**hmces Abasic site processing protein HMCES, Danio rerio**

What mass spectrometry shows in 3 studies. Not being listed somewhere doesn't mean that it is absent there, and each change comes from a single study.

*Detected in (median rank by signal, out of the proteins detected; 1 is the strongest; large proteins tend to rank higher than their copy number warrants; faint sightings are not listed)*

- sperm | #2400 of 4700 (1 study)
- embryo | #2200 of 3800 (1 study)
- PAC2 cells | #4300 of 6400 (1 study)

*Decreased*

- day 28 (late stationary phase) vs day 4 (early exponential phase) — zebrafish PAC2 embryonic cell line cultured cells — 2.3x (n=3)
- day 18 (early stationary phase) vs day 7 (mid-exponential phase) — zebrafish PAC2 embryonic cell line cultured cells — 1.9x (n=3)